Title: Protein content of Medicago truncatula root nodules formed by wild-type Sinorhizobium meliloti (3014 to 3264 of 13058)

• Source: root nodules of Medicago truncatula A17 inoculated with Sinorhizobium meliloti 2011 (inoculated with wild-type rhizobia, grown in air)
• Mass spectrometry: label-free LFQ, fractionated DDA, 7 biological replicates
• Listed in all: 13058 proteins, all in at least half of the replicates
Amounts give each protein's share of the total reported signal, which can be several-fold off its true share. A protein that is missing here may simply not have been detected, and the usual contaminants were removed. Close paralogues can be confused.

Id	Description	Organism	Amount (ppm)	Detected in
11440541	Chitinase (Class Ib) / Hevein	Medicago truncatula	65	7/7
11415428	Beta-glucosidase	Medicago truncatula	65	7/7
G7JHR0	Acyl-coenzyme A oxidase	Medicago truncatula	65	7/7
ID:35965307	Putative IIA component of PTS system	Sinorhizobium meliloti	65	7/7
11410144	Putative THO complex, subunitTHOC2, THO complex subunit 2 domain-containing protein	Medicago truncatula	65	7/7
11407357	Putative methylthioribose-1-phosphate isomerase-like domain-containing protein	Medicago truncatula	65	7/7
11421390	Putative ribose-5-phosphate isomerase	Medicago truncatula	65	7/7
ID:35935092	putative spermidine/putrescine ABC transporter ATP-binding protein	Sinorhizobium meliloti	65	7/7
nuoB1	NADH-ubiqionone oxidoreductase subunit K transmembrane protein	Sinorhizobium meliloti	65	7/7
11418348	Putative alpha,alpha-trehalose-phosphate synthase (UDP-forming), Trehalose-phosphatase	Medicago truncatula	65	7/7
25484346	Glutathione reductase	Medicago truncatula	65	7/7
repB2	RepB2 replication protein	Sinorhizobium meliloti	65	7/7
ID:35973246	Hypothetical protein	Sinorhizobium meliloti	65	7/7
25497136	Cleavage and polyadenylation specificity factor subunit 1	Medicago truncatula	65	7/7
11418752	PPPDE thiol peptidase family protein, putative	Medicago truncatula	65	7/7
G7L7F1	6-phosphogluconate dehydrogenase NAD-binding domain protein	Medicago truncatula	65	7/7
G7JR69	Putative mitochondrial brown fat uncoupling protein	Medicago truncatula	65	7/7
11416129	Putative UDP-sulfoquinovose synthase	Medicago truncatula	65	7/7
MTR_6g033660	Glycosyltransferase	Medicago truncatula	65	7/7
25491488	BCL-2-associated athanogene protein	Medicago truncatula	65	7/7
G7K036	Lipoxygenase	Medicago truncatula	65	7/7
phoX	Monomeric alkaline phosphatase	Sinorhizobium meliloti	65	7/7
11412166	Putative ATPase, AAA-type, core, AAA-type ATPase domain-containing protein	Medicago truncatula	65	7/7
25486807	Acyl-activating enzyme 17, peroxisomal protein, putative	Medicago truncatula	65	7/7
ID:35966336	putative phosphoglycolate phosphatase	Sinorhizobium meliloti	65	7/7
25484736	Cytochrome P450 family 709 protein	Medicago truncatula	65	7/7
25485391	Glycosyltransferase	Medicago truncatula	65	7/7
11414034	Aspartyl aminopeptidase-like protein, putative	Medicago truncatula	65	7/7
ID:35965773	putative RNA methyltransferase,TrmH family	Sinorhizobium meliloti	65	7/7
nuoI	putative NADH-ubiquinone oxidoreductase chain I	Sinorhizobium meliloti	65	7/7
25492968	Emp24/gp25L/p24 family protein	Medicago truncatula	65	7/7
25493331	Putative sec1-like protein	Medicago truncatula	65	7/7
A0A072VNK7	Glutathione S-transferase, amino-terminal domain protein	Medicago truncatula	65	7/7
G7KZC5	Nod factor-binding lectin-nucleotide phosphohydrolase	Medicago truncatula	65	7/7
11439482	Protein-lysine N-methyltransferase MTR_7g082910	Medicago truncatula	65	7/7
11412168	FG-GAP repeat protein	Medicago truncatula	65	7/7
11406909	Papain family cysteine protease	Medicago truncatula	65	7/7
A0A072V1K8	4-alpha-glucanotransferase	Medicago truncatula	65	7/7
11429997	LBP/BPI/CETP family, carboxy-terminal domain protein	Medicago truncatula	65	7/7
mfd	putative transcription-repair coupling factor (TRCF) protein	Sinorhizobium meliloti	64	7/7
etf	putative electron transfer flavoprotein-ubiquinone oxidoreductase	Sinorhizobium meliloti	64	7/7
A0A072U270	Feronia receptor-like kinase	Medicago truncatula	64	7/7
11415986	Glycosyltransferase	Medicago truncatula	64	7/7
MTR_8g091470	Cellulose synthase-interactive protein	Medicago truncatula	64	7/7
ID:35965594	Hypothetical protein	Sinorhizobium meliloti	64	6/7
11435245	THO1-MOS11 C-terminal domain-containing protein	Medicago truncatula	64	7/7
ihfB	putative integration host factor beta-subunit	Sinorhizobium meliloti	64	7/7
25488127	Multidrug resistance protein ABC transporter family protein	Medicago truncatula	64	7/7
G7JS37	Sec34 family protein	Medicago truncatula	64	7/7
11443010	COP9 signalosome complex subunit 2	Medicago truncatula	64	7/7
11443832	Aldo/keto reductase	Medicago truncatula	64	7/7
macA	Putative macrolide-specific efflux protein	Sinorhizobium meliloti	64	7/7
25487270	PHD finger and bromo-adjacent-like domain protein	Medicago truncatula	64	7/7
25486758	Putative transcription factor WD40-like family	Medicago truncatula	64	7/7
G7I5V0	Beta-galactosidase	Medicago truncatula	64	7/7
11418715	Glucose-1-phosphate adenylyltransferase	Medicago truncatula	64	7/7
25484755	4-hydroxy-tetrahydrodipicolinate synthase	Medicago truncatula	64	7/7
11435567	Putative tripeptidyl-peptidase II	Medicago truncatula	64	7/7
A0A072V7D9	Histone-arginine methyltransferase, putative	Medicago truncatula	64	7/7
MTR_4g087885	Dolichol-phosphate mannosyltransferase subunit 1	Medicago truncatula	64	7/7
A0A072W2D6	Putative importin-beta domain-containing protein	Medicago truncatula	64	7/7
11418512	DNA-binding protein alba protein	Medicago truncatula	64	7/7
25491188	Serine/threonine phosphatase family, 2C domain protein	Medicago truncatula	64	7/7
11426009	Phosphoribosylaminoimidazole-succinocarboxamide synthase	Medicago truncatula	64	7/7
A0A072VE71	Glucan endo-1,3-beta-glucosidase-like protein	Medicago truncatula	64	7/7
MTR_1g057850	3-deoxy-manno-octulosonate cytidylyltransferase	Medicago truncatula	64	7/7
11433656	ADP-ribosylation factor-like protein A1D	Medicago truncatula	64	7/7
25491147	Ripening-regulated protein	Medicago truncatula	64	7/7
25501012	AT-hook motif nuclear-localized protein	Medicago truncatula	64	7/7
25482427	Putative small monomeric GTPase	Medicago truncatula	64	7/7
11438625	ATP phosphoribosyltransferase catalytic subunit	Medicago truncatula	64	7/7
Q6XQM5	Nicotinate phosphoribosyltransferase	Medicago truncatula	64	7/7
25501006	4-hydroxy-tetrahydrodipicolinate synthase	Medicago truncatula	64	7/7
25492283	Putative von Willebrand factor, type A, Zinc finger, Sec23/Sec24-type, sec23/Sec24, trunk	Medicago truncatula	64	7/7
G7JLL1	Pathogenesis-related protein bet V I family protein	Medicago truncatula	64	7/7
25479434	Structural constituent of cell wall protein, putative	Medicago truncatula	63	7/7
11433622	Transmembrane protein, putative	Medicago truncatula	63	7/7
MTR_1g013680	GTP-binding elongation factor Tu family protein	Medicago truncatula	63	7/7
A0A072V814	Nudix family hydrolase	Medicago truncatula	63	7/7
A0A072VH23	Methyltransferase	Medicago truncatula	63	7/7
MTR_6g086115	LRR extensin-like protein	Medicago truncatula	63	7/7
G7KCX1	GTP-binding protein HflX	Medicago truncatula	63	7/7
ID:35966420	Putative hemolysin protein	Sinorhizobium meliloti	63	7/7
ID:35938374	hypothetical protein	Sinorhizobium meliloti	63	7/7
MTR_7g112615	Epoxide hydrolase	Medicago truncatula	63	7/7
pcaQ	Transcription activator,LysR family	Sinorhizobium meliloti	63	7/7
11442359	Biotin carboxyl carrier protein of acetyl-CoA carboxylase	Medicago truncatula	63	7/7
Q2HTY1	FAD-dependent pyridine nucleotide-disulphide oxidoreductase	Medicago truncatula	63	7/7
shmR	Hemin-binding outer membrane receptor	Sinorhizobium meliloti	63	7/7
prbD	PrbD ABC transporter ATP-binding protein,mediates the uptake of proline betaine at both high and low osmolarities	Sinorhizobium meliloti	63	7/7
11415044	Plant intracellular ras-group-related LRR protein	Medicago truncatula	63	7/7
G7KJH1	Alpha-mannosidase	Medicago truncatula	63	7/7
ID:35968983	hypothetical protein	Sinorhizobium meliloti	63	7/7
G7I6U6	Heme oxygenase-like, multi-helical protein	Medicago truncatula	63	7/7
25490374	Carboxypeptidase	Medicago truncatula	63	7/7
11416753	Nuclear pore complex Nup155-like protein	Medicago truncatula	63	7/7
11436551	Amine oxidase	Medicago truncatula	63	7/7
11441589	Integral membrane family protein	Medicago truncatula	63	7/7
11437392	Import inner membrane translocase subunit TIM50	Medicago truncatula	63	7/7
hppA	Putative pyrophosphate-energized proton pump	Sinorhizobium meliloti	63	7/7
25490810	Putative phosphomethylpyrimidine synthase	Medicago truncatula	63	7/7
11440354	Serine/Threonine kinase family protein	Medicago truncatula	63	4/7
ID:35965763	putative ABC transporter ATP-binding protein	Sinorhizobium meliloti	63	7/7
11405991	Thioredoxin	Medicago truncatula	63	7/7
25500899	Ripening related protein family	Medicago truncatula	63	7/7
cpdR1	Single domain response regulator,mediates the coordination of cell-cycle progression	Sinorhizobium meliloti	63	7/7
25495217	Calmodulin-binding protein	Medicago truncatula	63	7/7
25481871	Uncharacterized protein	Medicago truncatula	63	7/7
ID:35937638	Putative methyltransferase	Sinorhizobium meliloti	63	7/7
I3SNA3	diacylglycerol kinase	Medicago truncatula	63	7/7
25484057	Putative transcription factor C3H family	Medicago truncatula	63	7/7
ID:35968697	hypothetical protein	Sinorhizobium meliloti	63	7/7
25486133	Derlin	Medicago truncatula	63	7/7
MTR_2g018350	ABC transporter B family protein	Medicago truncatula	63	7/7
G7JTZ5	Aldo/keto reductase family oxidoreductase	Medicago truncatula	63	7/7
trpB	putative tryptophan synthase beta chain	Sinorhizobium meliloti	63	7/7
G7JEX0	Membrane-associated 30 kDa protein	Medicago truncatula	63	7/7
25489102	Serine acetyltransferase	Medicago truncatula	63	7/7
25500770	Dihydrodipicolinate reductase	Medicago truncatula	63	7/7
11406616	Cinnamoyl-CoA reductase	Medicago truncatula	63	7/7
MTR_6g033405	Transmembrane protein, putative	Medicago truncatula	63	7/7
11428112	Putative sterol 3-beta-glucosyltransferase	Medicago truncatula	63	7/7
G7ID90	Putative nuclease S(1)	Medicago truncatula	63	7/7
G7JS81	Ubiquinone biosynthesis protein	Medicago truncatula	62	7/7
11432664	3-demethylubiquinone-9 3-methyltransferase domain protein	Medicago truncatula	62	7/7
G7JKB3	Putative CBS domain, immunoglobulin E-set	Medicago truncatula	62	7/7
MTR_5g090340	Reticulon-like protein	Medicago truncatula	62	7/7
fixH	FixH nitrogen fixation protein	Sinorhizobium meliloti	62	7/7
11406417	Uncharacterized protein	Medicago truncatula	62	7/7
25482526	Caleosin	Medicago truncatula	62	7/7
MTR_8g027905	Glycosyltransferase family 28 protein	Medicago truncatula	62	7/7
A0A072U4G1	Cell division control protein, putative	Medicago truncatula	62	7/7
ID:35973276	Putative transcription regulator	Sinorhizobium meliloti	62	7/7
11427260	Putative EGF-like calcium-binding domain, PA domain, thioredoxin-like protein	Medicago truncatula	62	7/7
MTR_5g023830	Ubiquitin 1, related protein	Medicago truncatula	62	7/7
MTR_1g042910	Nodule Cysteine-Rich (NCR) secreted peptide	Medicago truncatula	62	7/7
25492529	Expansin	Medicago truncatula	62	7/7
25495144	DNA-binding protein, putative	Medicago truncatula	62	7/7
MTR_2g461180	Octicosapeptide/phox/Bem1p domain kinase superfamily protein	Medicago truncatula	62	7/7
11443285	Kunitz type trypsin inhibitor / Alpha-fucosidase	Medicago truncatula	62	7/7
25501232	Thioredoxin M-type protein	Medicago truncatula	62	7/7
25486882	Eukaryotic aspartyl protease family protein	Medicago truncatula	62	7/7
cobT	putative Aerobic cobaltochelatase CobT subunit	Sinorhizobium meliloti	62	7/7
kefB1	putative glutathione-regulated potassium-efflux system transmembrane protein	Sinorhizobium meliloti	62	7/7
11425894	Alba DNA/RNA-binding protein	Medicago truncatula	62	7/7
11413997	Fasciclin domain protein	Medicago truncatula	62	7/7
25493655	Membrane-bound O-acyltransferase family MBOAT protein	Medicago truncatula	62	7/7
11437391	Pre-mRNA-splicing factor ISY1	Medicago truncatula	62	7/7
metA	putative homoserine O-succinyltransferase	Sinorhizobium meliloti	62	7/7
11430578	Aldo/keto reductase family oxidoreductase	Medicago truncatula	62	7/7
11406035	Putative alpha,alpha-trehalose-phosphate synthase (UDP-forming), Trehalose-phosphatase	Medicago truncatula	62	7/7
smoK	Putative C6 polyol ABC transporter,ATP-binding component	Sinorhizobium meliloti	62	7/7
25499700	Hexosyltransferase	Medicago truncatula	62	7/7
25493795	Hipl2 protein	Medicago truncatula	62	7/7
ID:35935283	Hypothetical protein	Sinorhizobium meliloti	62	6/7
11425656	Glutathione synthetase	Medicago truncatula	62	7/7
11436521	Phospholipase A2 family protein	Medicago truncatula	62	7/7
adhA2	putative alcohol dehydrogenase	Sinorhizobium meliloti	62	7/7
ID:35968319	Hypothetical protein signal peptide	Sinorhizobium meliloti	62	7/7
11422509	Glycoside hydrolase family 1 protein	Medicago truncatula	62	7/7
argC	putative N-acetyl-gamma-glutamyl-phosphate reductase	Sinorhizobium meliloti	62	7/7
25493658	Ara4-interacting protein	Medicago truncatula	62	7/7
MTR_6g032970	Evolutionarily carboxy-terminal region protein	Medicago truncatula	62	7/7
A0A072UFX0	Defective in meristem silencing protein	Medicago truncatula	62	7/7
11446419	ERD (Early-responsive to dehydration stress) family protein	Medicago truncatula	62	7/7
11428722	Putative transcription factor WD40-like family	Medicago truncatula	62	7/7
ID:35967217	Histidine triad (HIT) family protein	Sinorhizobium meliloti	62	7/7
25493366	FAD-binding berberine family protein	Medicago truncatula	62	7/7
Q32YB5	AGC family Serine/Threonine kinase family protein	Medicago truncatula	62	7/7
11407001	Golgi-to-ER traffic-like protein	Medicago truncatula	62	7/7
11409419	Glutathione S-transferase, amino-terminal domain protein	Medicago truncatula	61	7/7
11416104	LRR receptor-like kinase	Medicago truncatula	61	7/7
25491240	alpha-1,2-Mannosidase	Medicago truncatula	61	7/7
MTR_0795s0020	Metal ion-binding protein, putative	Medicago truncatula	61	7/7
11424998	Neutral alpha-glucosidase	Medicago truncatula	61	7/7
G7JYK5	Inhibitor of apoptosis-promoting Bax1 protein	Medicago truncatula	61	7/7
MTR_5g089330	Parvulin-type peptidyl prolyl cis/trans isomerase	Medicago truncatula	61	7/7
11413255	4-hydroxy-3-methylbut-2-enyl diphosphate synthase	Medicago truncatula	61	7/7
MTR_2g045080	Acyl-CoA thioesterase	Medicago truncatula	61	7/7
G7IRZ4	Import inner membrane translocase protein	Medicago truncatula	61	7/7
prsD	ABC transporter,ATP-binding component,necessary for low-molecular-weight succinoglycan biosynthesis	Sinorhizobium meliloti	61	7/7
25479628	Actin-97	Medicago truncatula	61	7/7
25484558	FAS-associated factor 2-B-like protein	Medicago truncatula	61	7/7
G7KJ81	DUF3456 domain protein	Medicago truncatula	61	7/7
rsiB2	Anti-anti-sigma factor	Sinorhizobium meliloti	61	7/7
adhC1	putative alcohol dehydrogenase class III + glutathione-dependent formaldehyde dehydrogenase	Sinorhizobium meliloti	61	7/7
11411749	Exocyst subunit Exo70 family protein	Medicago truncatula	61	7/7
11413901	Aldehyde dehydrogenase	Medicago truncatula	61	7/7
11418312	Dynein light chain	Medicago truncatula	61	7/7
A0A072V2D5	Chromatin remodeling factor, putative	Medicago truncatula	61	7/7
11427762	ATP/GTP-binding family protein, putative	Medicago truncatula	61	7/7
G7ZWM6	Putative transmembrane protein TauE	Medicago truncatula	61	7/7
11441543	Adipocyte plasma membrane-associated-like protein	Medicago truncatula	61	7/7
lpxD	putative UDP-3-O-3-hydroxymyristoyl glucosamine N-acyltransferase	Sinorhizobium meliloti	61	7/7
11439680	E3 ubiquitin-protein ligase	Medicago truncatula	61	7/7
G7JC58	Putative Snf7 family protein	Medicago truncatula	61	7/7
11417630	Leucine zipper transcription factor	Medicago truncatula	61	7/7
11409139	WPP domain interacting protein, putative	Medicago truncatula	61	7/7
MTR_5g091250	Putative oligomeric Golgi complex subunit 5 protein	Medicago truncatula	61	7/7
G7L633	Cell division FtsZ-like protein	Medicago truncatula	61	7/7
ID:35935881	Putative 3-methyl-2-oxobutanoate hydroxymethyltransferase	Sinorhizobium meliloti	61	7/7
11422704	GroES chaperonin	Medicago truncatula	61	7/7
25500040	Plasma membrane ATPase	Medicago truncatula	61	7/7
A0A072V3J4	PHD finger and bromo-adjacent-like domain protein	Medicago truncatula	61	7/7
25489365	C2 domain protein	Medicago truncatula	61	7/7
ID:35966746	putative oxidoreductase	Sinorhizobium meliloti	61	7/7
11427277	Brefeldin A-inhibited guanine nucleotide-exchange protein	Medicago truncatula	61	7/7
25480428	Activator of 90 kDa heat shock ATPase-like protein	Medicago truncatula	61	7/7
G7LG90	D-aminoacyl-tRNA deacylase	Medicago truncatula	60	7/7
A0A072VSG1	Putative tetratricopeptide-like helical domain-containing protein	Medicago truncatula	60	7/7
11443413	NAD(P)-binding rossmann-fold protein	Medicago truncatula	60	7/7
G7K5T4	U1 small nuclear ribonucleoprotein	Medicago truncatula	60	7/7
A0A072TMN8	Putative vacuolar sorting protein 39/Transforming growth factor beta receptor-associated domain 1	Medicago truncatula	60	7/7
11418898	CASP-like protein	Medicago truncatula	60	7/7
25486474	Charged multivesicular body protein	Medicago truncatula	60	7/7
ID:35967010	Putative tRNA/rRNA methyltransferase	Sinorhizobium meliloti	60	7/7
G7KC21	Major intrinsic protein (MIP) family transporter	Medicago truncatula	60	7/7
25499194	ATP-dependent zinc metalloprotease FTSH protein	Medicago truncatula	60	7/7
11442063	Putative transcription factor WD40-like family	Medicago truncatula	60	7/7
B7FJ97	Autophagy-related protein 3	Medicago truncatula	60	7/7
A0A072VPI1	Exocyst complex component SEC5	Medicago truncatula	60	7/7
25481844	Casein kinase	Medicago truncatula	60	7/7
CYP51G1	Cytochrome P450 monooxygenase CYP51G1	Medicago truncatula	60	7/7
G7KA80	Endoplasmic reticulum vesicle transporter	Medicago truncatula	60	7/7
phoB	Phosphate regulon transcriptional regulatory protein	Sinorhizobium meliloti	60	7/7
ID:35969037	hypothetical protein	Sinorhizobium meliloti	60	7/7
G7KSB1	DnaJ heat shock amino-terminal domain protein	Medicago truncatula	60	7/7
ID:35967753	Putative amino-acid binding periplasmic protein	Sinorhizobium meliloti	60	7/7
B7FHC8	Trafficking protein particle complex subunit	Medicago truncatula	60	7/7
dkgB	Putative 2,5-diketo-D-gluconic acid reductase B	Sinorhizobium meliloti	60	7/7
ID:35918876	hypothetical protein	Sinorhizobium meliloti	60	7/7
MTR_6g061820	Nodule Cysteine-Rich (NCR) secreted peptide	Medicago truncatula	60	7/7
A0A072UE48	Pyruvate kinase	Medicago truncatula	60	7/7
rpmI	putative 50S ribosomal protein L35	Sinorhizobium meliloti	60	7/7
25485216	Putative histone acetyltransferase chromatin regulator PHD family	Medicago truncatula	60	7/7
A0A072USG5	AFG1-family ATPase	Medicago truncatula	60	7/7
G7LDW3	Putative aldolase-type TIM barrel, pyruvate/Phosphoenolpyruvate kinase-like protein	Medicago truncatula	60	7/7
G7J7Q5	Inositol monophosphatase	Medicago truncatula	60	7/7
11421161	Pinin/SDK/memA protein	Medicago truncatula	60	7/7
A0A072UJ69	MSP (Major sperm protein) domain protein	Medicago truncatula	60	5/7
ID:35917868	Transcriptional regulator,GntR family	Sinorhizobium meliloti	60	7/7
11426321	Ankyrin domain protein	Medicago truncatula	60	7/7
A0A072VSB7	DS12 from 2D-PAGE of leaf protein, putative	Medicago truncatula	60	7/7
25483218	Acyl-CoA N-acyltransferase (NAT) family protein	Medicago truncatula	60	7/7
ID:35966647	hypothetical protein	Sinorhizobium meliloti	60	7/7
25490283	Prolyl oligopeptidase-like protein	Medicago truncatula	60	7/7
25501848	Plant-specific eukaryotic initiation factor 4B	Medicago truncatula	60	7/7
11429004	Phosphoacetylglucosamine mutase	Medicago truncatula	60	7/7
11433787	Transcription elongation factor spt6	Medicago truncatula	60	7/7
11434261	Phosphate-responsive 1 family protein	Medicago truncatula	60	7/7
25497283	LRR receptor-like kinase family protein	Medicago truncatula	60	7/7